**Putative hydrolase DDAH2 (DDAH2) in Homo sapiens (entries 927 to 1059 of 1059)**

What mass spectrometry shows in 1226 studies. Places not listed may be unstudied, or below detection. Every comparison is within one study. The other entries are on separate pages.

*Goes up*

- human POE Ewing sarcoma cells with doxycycline-inducible EWSR1-FLI1 shRNA | doxycycline-induced EWSR1-FLI1 knockdown vs untreated | 1.7x (n=3)
- human ReNcell neural stem cells differentiated into neurons | day 3 vs day 0 of neuronal induction, 2D culture | 2.8x (n=2)
- human ReNcell neural stem cells differentiated into neurons | day 8 vs day 0 of neuronal induction, 2D culture | 4.1x (n=2)
- human ReNcell neural stem cells differentiated into neurons | day 18 vs day 0 of neuronal induction, 2D culture | 3x (n=2)
- human ReNcell neural stem cells differentiated into neurons | day 3 vs day 0 of neuronal induction, 3D culture | 1.6x (n=2); this study has 2 more such comparisons
- human SH-SY5Y neuroblastoma cells | retinoic acid (7 days) vs vehicle | 1.9x (n=3)
- human SH-SY5Y neuroblastoma cells | differentiated vs undifferentiated, wild type | 2.7x (n=3)
- human SH-SY5Y neuroblastoma cells | FT671 vs DMSO, undifferentiated | 1.7x (n=3)
- human SH-SY5Y neuroblastoma cells | retinoic acid then retinoic acid plus TPA in 3% FBS for 6 days vs undifferentiated | 1.6x (n=3)
- human SK-ES-1 Ewing sarcoma cells with doxycycline-inducible EWSR1-FLI1 shRNA | doxycycline-induced EWSR1-FLI1 knockdown vs untreated | 1.9x (n=3)
- human SK-HEP-1 hepatocellular carcinoma cells | 3D culture vs 2D culture | 1.7x (n=4)
- human pluripotent stem cells differentiating into cerebral organoids | 4 days vs 0 min of differentiation | 2x (n=4)
- human pluripotent stem cells differentiating into cerebral organoids | 8 days vs 0 min of differentiation | 2.8x (n=4)
- human SU-DHL-6 diffuse large B cell lymphoma cells | EZH2 inhibitor vs DMSO | 1.7x (n=4)
- human SW1222 colorectal cancer cells | acidic pH 6.4 vs pH 7.4, both in hypoxia | 1.6x (n=3)
- laser-microdissected grey matter of temporal cortex from human post-mortem brain | semantic dementia vs non-demented controls | 2.3x (n=22)
- post-mortem middle temporal lobe grey matter from human donors | early-onset Alzheimer's disease vs age-matched cognitively unimpaired younger controls | 2.1x (n=11)
- human naive pluripotent stem cells differentiated in 2D culture toward trophectoderm | 2% DMSO vs N2B27 medium without DMSO | 1.9x
- human U937 promonocytic cells | DON vs untreated | 1.5x (n=3)
- human U937 promonocytic cells | DON plus prostratin vs untreated | 1.5x (n=3)

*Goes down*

- migrasomes purified from human 786-O renal carcinoma cells | ITM2B knockdown vs control | 1.7x (n=3)
- adrenal gland tissue from children | adrenocortical tumour vs normal adrenal tissue | 2.1x (n=32)
- albumin-depleted amniotic fluid from pregnant women | about 31-33 weeks vs about 26 weeks of gestation | 1.3x (n=7)
- extracellular vesicles isolated from human amniotic fluid | term vs second trimester gestation | 1.9x (n=6)
- ascending colon biopsies from pediatric patients | Crohn's disease affected area vs control | 1.6x (n=32)
- ascending colon biopsies from pediatric patients | ulcerative colitis affected area vs control | 1.6x (n=30)
- primary B cells isolated from human peripheral blood and cultured | EBV infection (2 days) vs uninfected | 1.9x (n=3)
- primary B cells isolated from human peripheral blood and cultured | EBV infection (4 days) vs uninfected | 6.1x (n=3)
- primary B cells isolated from human peripheral blood and cultured | EBV infection (7 days) vs uninfected | 11x (n=3)
- primary B cells isolated from human peripheral blood and cultured | EBV infection (14 days) vs uninfected | 13x (n=3)
- primary B cells isolated from human peripheral blood and cultured | EBV infection (28 days) vs uninfected | 12x (n=3)
- surgically resected breast tissue from patients with triple-negative breast cancer | triple-negative breast tumor vs matched adjacent non-tumor tissue | 2.4x (n=9)
- cerebral organoids (35-40 days in vitro) differentiated from human induced pluripotent stem cells | schizophrenia patient-derived vs healthy control-derived | 1.3x (n=8)
- primary chronic lymphocytic leukemia B cells from peripheral blood of patients, cultured ex vivo | 96 h after BCR stimulation vs before stimulation | 2x (n=6)
- extracellular vesicles isolated from the interstitium of human colon tissue | colon tumour vs non-tumour mucosa | 2.9x (n=10)
- cultured human cells | covalent PIN1 inhibitor CL71 vs DMSO | 1.4x (n=2)
- adipocytes differentiated in culture from stromal vascular fraction cells of human subcutaneous adipose tissue | rosiglitazone vs solvent control | 2.5x (n=7)
- microdissected parenchymal regions of pancreas from pancreatic ductal adenocarcinoma patients | neoplastic parenchyma vs histologically healthy acinar parenchyma | 2.7x (n=9)
- human HCT116 colorectal cancer cells | BRG1 knockout after 8 months vs early time point | 2.2x (n=2)
- human HCT116 colorectal carcinoma cells | auranofin vs untreated control | 1.6x (n=3)
- 3D spheroids of primary human hepatocytes | serum-free substitute vs fetal bovine serum at seeding, 1 week culture | 2.1x (n=4)
- 3D spheroids of primary human hepatocytes | serum-free substitute vs fetal bovine serum at seeding, 2 weeks culture | 1.6x (n=4)
- human HFF-1 foreskin fibroblasts | HCMV infection (48 h) vs mock, in wild-type cells | 2.2x (n=4)
- human HFF-1 foreskin fibroblasts | HCMV infection (72 h) vs mock, in wild-type cells | 2.6x (n=4)
- human HFF-1 foreskin fibroblasts | HCMV infection (48 h) vs mock, in ZAP knockout cells | 1.9x (n=4)
- human HFF-1 foreskin fibroblasts | HCMV infection (72 h) vs mock, in ZAP knockout cells | 2.3x (n=4)
- human HT-1080 cells | NCGC-6782 (1 µM, 24 h) vs DMSO | 1.8x (n=4)
- human IMR-32 neuroblastoma cells stably transduced with shRNA lentivirus | PHLDA1 silencing vs control shRNA | 4.6x (n=5)
- human induced pluripotent stem cells 201B7 vs human dermal fibroblasts HDF1388 in culture | iPSC 201B7 vs parental dermal fibroblasts | 2.7x (n=3)
- infrarenal abdominal aorta tissue from human adults | aneurysm tissue without thrombus vs control aorta | 2.3x (n=5)
- laser-microdissected inner epidermis (excluding stratum corneum) of human skin biopsies | lesional psoriasis skin vs healthy control skin | 1.7x (n=8)
- small extracellular vesicles from the supernatant of human iPSC-derived astrocytes | JC polyomavirus infection (day 14) vs mock infection | 1.6x (n=4)
- small extracellular vesicles from the supernatant of human iPSC-derived astrocytes | JC polyomavirus infection (day 21) vs mock infection | 1.7x (n=4)
- small extracellular vesicles from the supernatant of human iPSC-derived astrocytes | JC polyomavirus infection (day 28) vs mock infection | 2.3x (n=4)
- human iPSC-derived cardiomyocytes | day 60 vs day 5 of maturation, cTnC D65A mutant | 2.1x (n=3)
- human induced pluripotent stem cells differentiated into keratinocytes in culture | passage 0 vs day 17 of differentiation | 2.4x (n=5)
- human Ff-I01 iPSCs differentiated into hepatocyte-like cells in 2D culture | day 17 of differentiation vs day 0 iPSCs | 2.6x (n=2)
- human Ff-I01 iPSCs differentiated into hepatocyte-like cells in 2D culture | day 21 of differentiation vs day 0 iPSCs | 1.7x (n=3)
- human K029A melanoma cells | pitavastatin plus GGPP vs pitavastatin alone, in BRAF-inhibitor resistant cells | 1.5x (n=3)
- adjacent non-tumour kidney tissue from patients with chromophobe renal cell carcinoma | chromophobe renal cell carcinoma tumour vs adjacent healthy kidney tissue | 1.8x (n=10)
- lung tissue of non-small cell lung cancer patients | lung tumor vs normal tumor-adjacent tissue | 2x (n=25)
- IL-2 expanded human MAIT cells isolated from blood and cultured | stimulation (anti-CD3/CD28, IL-12, IL-18, 18 h) vs IL-2 only | 1.5x (n=4)
- in vitro polarized macrophages derived from blood monocytes of healthy donors | M1 polarization (LPS + IFN-gamma) vs M2 polarization (IL-4 + IL-13) | 3.1x (n=3)
- monocyte-derived myeloid cells from healthy human blood donors | CAF-induced MDSC vs immature dendritic cells | 2.5x (n=3)
- human OE33 oesophageal adenocarcinoma cells | radioresistant OE33R vs parental radiosensitive OE33P | 1.7x (n=4)
- pancreatic cells differentiated in vitro from human embryonic stem cell line HUES8 | day 59 duct-like organoids vs day 13 pancreatic progenitors | 1.3x (n=3)
- human RPE1 cells arrested in G1 with palbociclib | palbociclib alone (enlarged) vs palbociclib plus Torin1 for 6 days | 1.5x (n=3)
- human RPE1 cells arrested in G1 with palbociclib | enlarged cells vs contact-inhibited cells, both in palbociclib for 6 days | 2x (n=3)
- skin biopsies of human volunteers and psoriasis patients | psoriatic lesional skin vs healthy skin | 3.2x (n=5)
- full-thickness skin biopsies from leg wounds of healthy older adults | 7 days after wounding vs 1 day after wounding | 1.5x (n=14)
- sonicate fluid from arthroplasty components removed at revision surgery from people | periprosthetic joint infection vs non-infectious arthroplasty failure | 2.2x (n=24)
- formalin-fixed paraffin-embedded testis biopsies from men with azoospermia | Sertoli cell only syndrome vs obstructive azoospermia with normal spermatogenesis | 1.5x (n=9)
- human thymus tissue | type B3 thymoma vs type A thymoma | 2.7x (n=5)
- tumour interstitial fluid from human skin tumour biopsies | squamous cell carcinoma vs basal cell carcinoma | 7.5x (n=7)
- human U-2 OS osteosarcoma cells | CPSF6 knockdown vs non-silencing control, both at 37 °C | 1.9x (n=4)
- human U-2 OS osteosarcoma cells | CPSF6 knockdown vs non-silencing control, both at 32 °C | 1.7x (n=4)
- human U-2 OS osteosarcoma cells | CPSF6 knockdown vs non-silencing control, both at 39 °C | 2.3x (n=4)
- human WaGa Merkel cell carcinoma cells | TA shRNA knockdown vs no knockdown, both with doxycycline for 9 days | 1.9x (n=3)
- human WaGa Merkel cell carcinoma cells | TA shRNA knockdown vs wild type (10 days) | 2.3x (n=3)
- human WERI-RB1 retinoblastoma cells | etoposide-resistant WERI-ETOR vs parental WERI-RB1 | 2.8x (n=5)

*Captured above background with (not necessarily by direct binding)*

- streptavidin pull-downs from human Flp-In T-REx HEK293 cells expressing BirA* fusion proteins, treated with tetracycline and biotin | EPHB6-BirA*-FLAG pull-down vs YFP-BirA*-FLAG control | quantified only in EPHB6 bait (n=3)
- primary high-grade serous ovarian cancer cells derived from patient ascites and cultured ex vivo | 3D spheres enriched for cancer stem cells vs adherent 2D culture | 2.9x (n=10)

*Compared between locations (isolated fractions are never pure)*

- Homo sapiens | embryonal carcinoma cells vs foreskin fibroblasts | 2.9x lower (n=3)
- Homo sapiens | primary adipocytes vs stromal vascular fraction | 2.2x higher (n=7)
- guanidine-HCl extracts of thoracic aortic aneurysm tissue from patients | anion exchange late peak vs protein extract | 2.4x lower (n=4)
- guanidine-HCl extracts of thoracic aortic aneurysm tissue from patients | heparin cation exchange peak vs protein extract | 4x lower (n=4)
- extracellular vesicles isolated by density gradient from postmortem brain tissue of individuals with Alzheimer's disease | density fraction 4 (endo-lysosomal-enriched EVs) vs fraction 1 (plasma membrane-enriched EVs) | 1.7x lower (n=8)
- extracellular vesicles isolated by density gradient from postmortem brain tissue of individuals with Alzheimer's disease | density fraction 7 (mitochondria-enriched EVs) vs fraction 4 (endo-lysosomal-enriched EVs) | 1.6x lower (n=8)
- extracellular vesicles isolated by density gradient from postmortem brain tissue of individuals with Alzheimer's disease | density fraction 8 vs fraction 1 | 4x lower (n=5)
- archival FFPE triple-negative breast cancer tissue, laser-microdissected cellular neighborhoods | immune-enriched vs tumor-enriched cellular neighborhood | 1.9x higher (n=4)
- Homo sapiens CD4+ T cells | nucleus vs cytosol, resting cells | 5.5x lower (n=3)
- Homo sapiens CD4+ T cells | membrane/organelle fraction vs cytosol, resting cells | 3x lower (n=3)
- Homo sapiens | CD8+ T cells vs B cells | 5.7x lower (n=4)
- FACS-sorted cells from human cerebral organoids carrying a DCX-YFP reporter | DCX-YFP high vs DCX-YFP negative cells, time point 1 | 2x higher (n=3)
- microdissected layers of human developing neocortex | cortical plate vs ventricular zone | 2.1x higher (n=4, technical repeats)
- conditioned medium of human DiFi colorectal cancer cells grown in a 3D hollow-fiber bioreactor | heavy EVs vs small EVs | 9x lower (n=4)
- conditioned medium of human DiFi colorectal cancer cells grown in a 3D hollow-fiber bioreactor | non-vesicular fraction vs small EVs | quantified only in Small EVs (n=4)
- formalin-fixed paraffin-embedded mid-gestation human fetal brain tissue (14-16 gestational weeks) | dorsal subventricular zone vs cerebral cortex | 2.3x higher (n=6)
- laser-capture microdissected formalin-fixed lung tissue from humans | epithelium overlying fibroblastic foci vs IPF alveoli | 1.6x lower (n=11)
- Homo sapiens | tumor cell regions vs cancer-associated fibroblast regions | 2.6x lower (n=3)
- Homo sapiens HBMEC/ciB cells | plasma membrane vs crude membrane in HBMEC/ciB cells | 1.5x higher (n=3)
- Homo sapiens plasma membrane | HBMEC/ciB vs hCMEC/D3 plasma membrane | 1.6x higher (n=3)
- Homo sapiens | immortalized HCMEC/D3 cells vs primary HBMVEC | 1.7x lower (n=3)
- Homo sapiens HEK293F cells | nuclear fraction vs cytoplasmic fraction | 5.3x lower (n=4)
- Homo sapiens | HepG2 cells vs PH5CH hepatocytes | 2.4x lower (n=3)
- Homo sapiens | Huh-7 Lunet hepatoma cells vs HEK293 cells | 7.8x higher (n=4)
- Homo sapiens | hiPS cells vs HEK293 cells, both carrying inducible KRAB-dCas9 | 7.8x higher (n=3)
- extracellular vesicles from conditioned medium of human Jurkat cells | 30,000 g pellet vs 10,000 g pellet | 2.1x higher (n=3)
- extracellular vesicles from conditioned medium of human Jurkat cells | 100,000 g pellet vs 10,000 g pellet | 2.8x higher (n=3)
- Homo sapiens | KURAMOCHI vs NIHOVCAR3 cells | 3x higher (n=6)
- Homo sapiens | low-density vs normal-density neutrophils, both from G-CSF-treated donors | 9.6x lower (n=6)
- Homo sapiens | MCF-7 vs HEK293 cells | 3.8x higher (n=3)
- human neural stem cells | nucleus vs whole cell input | 2.7x lower (n=4)
- human neural stem cells | nucleus vs cytosol | 3.2x lower (n=4)
- Homo sapiens | hSYN1::dTomato+ neurons vs SOX2::EGFP+ progenitors at day 60 | 1.6x higher (n=3)
- Homo sapiens | hSYN1::dTomato+ neurons vs SOX2::EGFP+ progenitors at day 90 | 1.6x higher (n=3)
- Homo sapiens | hSYN1::dTomato+ neurons vs SOX2::EGFP+ progenitors at day 120 | 2x higher (n=3)
- Homo sapiens | stroma vs tumor epithelium | 2.5x higher (n=15)
- Homo sapiens | PC3 vs 22RV1 cells, both vehicle controls in full medium | 1.6x lower (n=2)
- Homo sapiens | RKO cells vs iPSCs | 3.1x lower (n=3)
- Homo sapiens | skull vs pelvis | 1.8x higher (n=15)
- formalin-fixed paraffin-embedded mid-gestation human fetal brain tissue (14-16 gestational weeks) | spinal cord vs cerebral cortex | 2.7x lower (n=6)
- human SW480 colorectal cancer cells | small extracellular vesicles vs cell lysate | 25x higher (n=3)
- human SW480 colorectal cancer cells | large extracellular vesicles vs cell lysate | 22x higher (n=3)
- human SW480 colorectal cancer cells | small membrane-bound remnants vs cell lysate | 5.4x higher (n=3)
- human SW620 colorectal cancer cells | small extracellular vesicles vs cell lysate | 36x higher (n=3)
- human SW620 colorectal cancer cells | large extracellular vesicles vs cell lysate | 39x higher (n=3)
- human SW620 colorectal cancer cells | small membrane-bound remnants vs cell lysate | 10x higher (n=3)
- Homo sapiens trophectoderm stem cells | extracellular vesicles vs whole cell lysate | 4x higher (n=6)
- Homo sapiens | whole adipose tissue vs stromal vascular fraction | 1.7x higher (n=7)
- Homo sapiens white matter | purified myelin vs white matter homogenate | 2.5x lower (n=2)
- laser-microdissected formalin-fixed post-mortem human brain tissue | white matter vs cortex in control brain | 4.1x higher (n=3)

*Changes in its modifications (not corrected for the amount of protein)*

- K51 acetylation (O95865): human HAP1 cells | HDAC3 knockout with catalytically inactive HDAC3 vs wild type | 1.6x higher (n=3)